== RRAD GTP-binding protein, Sus scrofa [A0A286ZSB2] ==

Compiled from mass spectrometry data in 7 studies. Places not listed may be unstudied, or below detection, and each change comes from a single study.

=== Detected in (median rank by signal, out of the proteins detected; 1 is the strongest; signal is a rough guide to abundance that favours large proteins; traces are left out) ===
• lung | no. 520 of 920 (1 study)
• heart left ventricle | no. 1300 of 3500 (1 study)
• heart | no. 1200 of 2400 (1 study)
• skeletal muscle | no. 2000 of 3000 (1 study)
• pituitary gland | no. 4100 of 6400 (1 study)
• lung | no. 4100 of 6100 (1 study)

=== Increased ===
• 6 months vs 0 months old, large-body Lijiang pigs, in longissimus dorsi muscle of large-body Lijiang pigs: 3.9x (n=3)
• 6 months vs 0 months old, small-body Lijiang pigs, in longissimus dorsi muscle of small-body Lijiang pigs: 2.5x (n=3)
• Duchenne muscular dystrophy model (DMD exon 52 deletion) vs wild type, in skeletal muscle (tibialis cranialis) of 3.5-month-old pigs: 5.8x (n=3)